**Znf462 (Zinc finger protein 462) in Mus musculus [B1AWL2]**

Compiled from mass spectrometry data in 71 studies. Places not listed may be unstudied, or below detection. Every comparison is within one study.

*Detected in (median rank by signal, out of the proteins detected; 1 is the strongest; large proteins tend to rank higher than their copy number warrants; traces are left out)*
embryo head — no. 840 of 7400 (1 study)
MIN6 cells — no. 900 of 8300 (1 study)
retinal progenitor cells — no. 850 of 4700 (1 study)
neocortex — no. 1000 of 5100 (1 study)
Hepa 1-6 cells — no. 1400 of 7800 (1 study)
spinal cord stem cell cultures — no. 1200 of 4900 (1 study)
spermatogonia — no. 1700 of 7300 (1 study)
head — no. 1500 of 5800 (1 study)
anterior presomitic mesoderm — no. 2200 of 7500 (1 study)
MH22a cells — no. 2000 of 6300 (1 study)
somites — no. 2200 of 7500 (1 study)
posterior presomitic mesoderm — no. 2200 of 7400 (1 study)
embryo — no. 2100 of 5700 (1 study)
embryonic stem cells — no. 2200 of 5200 (15 studies, middle half 1400 to 2800)
ML-1 cells — no. 2600 of 7000 (1 study)
embryonic cerebral cortex — no. 2500 of 6200 (2 studies, 1800 to 3200)
CGR8 cells — no. 2700 of 6000 (1 study)
NIH-3T3 cells — no. 2800 of 6200 (2 studies, 2300 to 3400)
IMG microglial cells — no. 3200 of 7700 (2 studies, 2900 to 3500)
pluripotent stem cells — no. 3100 of 7000 (1 study)
retina — no. 3200 of 7300 (3 studies, 2500 to 3800)
E0771 cells — no. 3200 of 6000 (1 study)
gastruloids — no. 3300 of 5500 (1 study)
hepatoma cells — no. 4100 of 8600 (1 study)
lung adenocarcinoma cells — no. 3400 of 5500 (1 study)
C2C12 cells — no. 4000 of 7200 (1 study)
cortical neurons — no. 4000 of 7300 (2 studies, 3800 to 4300)
Neuro-2a cells — no. 4100 of 7200 (2 studies, 3900 to 4300)
embryonic fibroblasts — no. 4600 of 7700 (2 studies, 3700 to 5400)
primary neurons — no. 5000 of 9200 (1 study)
podocytes — no. 5000 of 7400 (1 study)

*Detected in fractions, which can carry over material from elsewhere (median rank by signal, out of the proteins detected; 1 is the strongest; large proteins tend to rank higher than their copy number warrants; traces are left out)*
embryonic stem cells, chromatin — no. 420 of 3500 (5 studies, 350 to 780)
epiblast stem cells, chromatin — no. 620 of 4000 (1 study)
pluripotent stem cells, chromatin — no. 830 of 5600 (1 study)
embryonic stem cells, nucleus — no. 810 of 4900 (2 studies, 96 to 1500)
forebrain excitatory neurons, nucleus — no. 600 of 2100 (1 study)
early differentiated embryonic stem cells, chromatin — no. 870 of 4200 (1 study)
C2C12 cells, nucleus — no. 1600 of 5800 (1 study)

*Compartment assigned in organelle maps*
nucleus, including nuclear pore complex — cortical neurons
nuclear pore complex/nuclear — primary neurons

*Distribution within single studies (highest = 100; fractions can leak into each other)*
fractions of neural stem cells: nucleus 100, whole 26, cytosol 3

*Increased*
mouse embryonic stem cells (E14TG2a) differentiated towards epiblast-like cells | 24 h of epiblast-like cell induction vs untreated | 2.6× (n=4)
mouse embryonic stem cells (E14TG2a) differentiated towards epiblast-like cells | 48 h of epiblast-like cell induction vs untreated | 2.5× (n=4)
mouse embryonic stem cells (E14TG2a) differentiated towards epiblast-like cells | 72 h of epiblast-like cell induction vs untreated | 3× (n=4)
mouse E14Tg2a embryonic stem cells | serum/LIF steady state vs 2iL ground state | 1.7× (n=3)
mouse E14Tg2a embryonic stem cells | epiblast-like stem cells (72 h) vs 2iL ground state | 2.4× (n=3)
mouse E14Tg2a embryonic stem cells | 2iL to serum/LIF for 1 day vs 2iL | 1.7× (n=3)
mouse E14Tg2a embryonic stem cells | 2iL to serum/LIF for 3 days vs 2iL | 1.5× (n=3)
mouse E14Tg2a embryonic stem cells | CHIR99021 only (PD0325901 withdrawn) for 1 day vs 2iL | 1.8× (n=3)

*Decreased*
mouse embryonic fibroblasts and early iPSC colonies during reprogramming with Yamanaka factors | day 3 vs day 0 of reprogramming, wild-type | 2.6× (n=3)
mouse embryonic fibroblasts and early iPSC colonies during reprogramming with Yamanaka factors | day 3 vs day 0 of reprogramming, CYLD-deficient | 1.8× (n=3)
mouse EPP2 pancreatic cancer cells with doxycycline-induced Cas9 | Elp3 knockout vs control, both with 50 nM rapamycin | 1.5× (n=5)
mouse EPP2 pancreatic cancer cells with doxycycline-induced Cas9 | 50 nM rapamycin (40 h) vs DMSO in Ctu1 knockout cells | 1.6× (n=5)
mouse Hepa1-6 hepatoma cells | 6-AN/Cys@ZIF-8 (24 h) vs untreated | 1.6× (n=4)
primary myoblasts isolated from mouse gastrocnemius muscle and expanded in culture | ERK inhibitor (24 h) vs DMSO | quantified only in DMSO control (n=3)

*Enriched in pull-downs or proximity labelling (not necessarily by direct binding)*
anti-GFP pull-downs from nuclear extracts of mouse E14 embryonic stem cells | Mta2-GFP pull-down vs untagged control pull-down | 100× (n=3, technical repeats)
anti-FLAG pull-downs from nuclear extracts of mouse E14 embryonic stem cells | Mta3-FLAG pull-down vs untagged control pull-down | 14× (n=3, technical repeats)
streptavidin pull-downs of nuclear lysates from mouse embryonic stem cells expressing BASU-tagged constructs | CBX1 reader-BASU pull-down vs nuclear BASU alone | 2.3× (n=4)
streptavidin pull-downs of nuclear lysates from mouse embryonic stem cells expressing BASU-tagged constructs | CBX7 reader-BASU pull-down vs nuclear BASU alone | 2.1× (n=4)
streptavidin pull-downs of nuclear lysates from mouse embryonic stem cells expressing BASU-tagged constructs | MBD1 MBD reader-BASU pull-down vs nuclear BASU alone | 2.5× (n=4)
streptavidin pull-downs from mouse embryonic stem cells stably expressing BirA* fusion proteins | BirA*-LSD1 pull-down vs BirA*-NLS, retinoic acid for 66 h | 3× (n=4)
streptavidin pull-downs after antibody-targeted ProtA-Turbo biotinylation in mouse embryonic stem cells | H3K9me3-targeted ProtA-Turbo vs IgG-targeted control, in Suv39h wild-type cells | 3× (n=2)
streptavidin pull-downs after antibody-targeted ProtA-Turbo biotinylation in mouse embryonic stem cells | H3K9me3-targeted ProtA-Turbo vs IgG-targeted control, in Suv39h1/2 double knockout cells | 2.7× (n=3)
streptavidin pull-downs from nuclear extracts of mouse embryonic stem cells | biotin-MBD2a pull-down vs control pull-down | 59× (n=3)
anti-FLAG pull-downs from nuclear extracts of mouse embryonic stem cells | Flag-SUZ12-L pull-down vs untagged Suz12 knockout | 17× (n=3)
anti-FLAG pull-downs from Hdac1/2 double-knockout mouse embryonic stem cells | wild-type HDAC1-Flag pull-down vs no-rescue control pull-down | quantified only in HDAC1 WT (n=4)
anti-KLF5 and control IgG immunoprecipitations from mouse E14 embryonic stem cells | KLF5 antibody pull-down vs IgG control | quantified only in ESC KLF5 (n=3)
anti-FLAG pull-downs from nuclear extract of mouse epiblast stem cells | MBD3-3xFLAG pull-down vs untagged control pull-down | quantified only in MBD3-FLAG (n=3)
streptavidin pull-downs of biotinylated proteins from S-phase synchronized mouse NIH3T3 cells | POLE3-TurboID pull-down vs control | quantified only in POLE3 (n=2)
streptavidin pull-downs of biotinylated proteins from S-phase synchronized mouse NIH3T3 cells | POLE4-TurboID pull-down vs control | quantified only in POLE4 (n=2)
anti-FLAG pull-downs from nuclear extracts of mouse P19 cells expressing Trnp1 | FLAG-Trnp1 pull-down vs untagged Trnp1 control | 6.5× (n=3)
anti-KLF5 and control IgG immunoprecipitations from mouse trophoblast stem cells | KLF5 antibody pull-down vs IgG control | quantified only in TSC KLF5 (n=3)

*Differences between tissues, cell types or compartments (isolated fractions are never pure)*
FACS-sorted cells from mouse embryonic stem cell-derived gastruloids | BFP-positive vs reporter-negative cells | 1.6× lower (n=3)
FACS-sorted cells from mouse embryonic stem cell-derived gastruloids | GFP-positive vs reporter-negative cells | 1.9× lower (n=3)
mouse neural stem cells | nucleus vs whole cell input | 3.8× higher (n=4)
mouse neural stem cells | nucleus vs cytosol | 31× higher (n=4)

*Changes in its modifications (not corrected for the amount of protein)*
S1736 phosphorylation (B1AWL2): ULK1/ULK2 double knockout mouse embryonic fibroblasts | HBSS starvation (1 h) vs fed DMEM, in ULK1-re-expressing cells | 1.6× higher (n=5)
T1350 phosphorylation (B1AWL2): Erk1-knockout, Erk2-null mouse embryonic stem cells expressing analogue-sensitive Erk2 Q103A and inducible cRAF-ErT2 | 4OHT induction of cRAF-ErT2 (2 h) vs non-induced, both with DMSO | 1.5× higher (n=3)